**BLH10 – BEL1-like homeodomain protein 10, Arabidopsis thaliana**

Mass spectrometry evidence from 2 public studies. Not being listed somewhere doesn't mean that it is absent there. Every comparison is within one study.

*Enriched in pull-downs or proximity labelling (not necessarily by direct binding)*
  RGA-TurboID pull-down vs GFP-TurboID control — streptavidin pull-downs from Arabidopsis thaliana seedlings expressing RGA-TurboID vs streptavidin pull-downs from Arabidopsis thaliana seedlings expressing GFP-TurboID — 4.6-fold (n=3)
  CHR4 pull-down vs YFP alone — GFP-trap pull-downs from nuclei of Arabidopsis thaliana shoot tissue — quantified only in CHR4 bait (n=3)
  AP1 pull-down vs YFP alone — GFP-trap pull-downs from nuclei of Arabidopsis thaliana shoot tissue — quantified only in AP1 bait (n=3)